Small molecules identified in three untreated cultured human cell lines

Pellets of three human cell lines grown in culture without treatment were extracted in cold methanol and analysed by liquid chromatography–tandem mass spectrometry. The work comes from a study of how interferon-induced transmembrane proteins (IFITMs) block viruses that enter cells through endosomes, with a focus on phospholipids such as phosphoinositides. The compounds here were named by matching fragmentation spectra to reference libraries.

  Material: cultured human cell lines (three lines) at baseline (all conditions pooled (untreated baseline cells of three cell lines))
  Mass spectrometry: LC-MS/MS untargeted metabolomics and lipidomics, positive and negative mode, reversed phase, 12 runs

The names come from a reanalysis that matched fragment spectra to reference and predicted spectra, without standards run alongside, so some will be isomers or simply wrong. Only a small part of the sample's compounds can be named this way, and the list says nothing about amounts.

name	runs_identified_in
Glutamic acid	6/12
Phosphocholine	5/12
CDP-choline	3/12
Citric acid	3/12
gamma-Glutamylglutamic acid	3/12
Phosphocreatine	3/12
UDP	3/12

Phosphocholine and CDP-choline are consecutive intermediates of the Kennedy pathway, which cells use to make phosphatidylcholine, the main membrane phospholipid. Phosphocreatine, an energy buffer, and citrate, a TCA cycle intermediate, reflect core energy metabolism. This is a short list of confident matches and leaves out most common metabolites.